# Homo sapiens Protein EOLA2 (EOLA2) [Q96DE9]

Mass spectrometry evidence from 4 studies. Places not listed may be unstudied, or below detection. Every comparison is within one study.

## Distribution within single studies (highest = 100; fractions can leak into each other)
* SUM185PE cells 100, MDA-MB-468 cells 52, MDA-MB-453 cells 49, BT-549 cells 38, down to HCC1599 cells 30

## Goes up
* H9 human embryonic stem cells differentiating into induced neurons by NGN2 induction | day 2 vs day 0 of neuronal differentiation | 1.4-fold (n=2)
* H9 human embryonic stem cells differentiating into induced neurons by NGN2 induction | day 4 vs day 0 of neuronal differentiation | 1.8-fold (n=2)
* H9 human embryonic stem cells differentiating into induced neurons by NGN2 induction | day 6 vs day 0 of neuronal differentiation | 1.9-fold (n=2)
* H9 human embryonic stem cells differentiating into induced neurons by NGN2 induction | day 8 vs day 0 of neuronal differentiation | 2.3-fold (n=2); this study has 2 more such comparisons
* human Ff-I01 iPSCs differentiated into hepatocyte-like cells in 2D culture | day 7 of differentiation vs day 0 iPSCs | 1.9-fold (n=3)
* human Ff-I01 iPSCs differentiated into hepatocyte-like cells in 2D culture | day 9 of differentiation vs day 0 iPSCs | 1.6-fold (n=3)
* human Ff-I01 iPSCs differentiated into hepatocyte-like cells in 2D culture | day 13 of differentiation vs day 0 iPSCs | 1.8-fold (n=3)
* human Ff-I01 iPSCs differentiated into hepatocyte-like cells in 2D culture | day 17 of differentiation vs day 0 iPSCs | 2.6-fold (n=2)
* human Ff-I01 iPSCs differentiated into hepatocyte-like cells in 2D culture | day 21 of differentiation vs day 0 iPSCs | 2.4-fold (n=3)
* human MCF-7 breast cancer cells FACS-sorted from 3D spheroids | co-culture with neural progenitor cells vs spheroids alone | 1.7-fold (n=4)